## tesA Acyl-CoA thioesterase I/protease I/lysophospholipase L1 in Pseudomonas putida [Q88KH2]

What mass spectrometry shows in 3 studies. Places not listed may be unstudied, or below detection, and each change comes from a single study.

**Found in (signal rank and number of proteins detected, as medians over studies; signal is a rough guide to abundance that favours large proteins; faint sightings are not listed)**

• cultured cells: rank 2100 of 3200 (2 studies, 1700 to 2500)

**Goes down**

• engineered Pseudomonas putida KT2440 strain grown in M9 minimal medium; p-coumarate added to D-alanine and L-malate vs D-alanine and L-malate alone: 2.8x (n=3)
• Pseudomonas putida KT2440 cells; 50 uM PQQ vs DMSO, start-phase culture: 1.6x (n=4)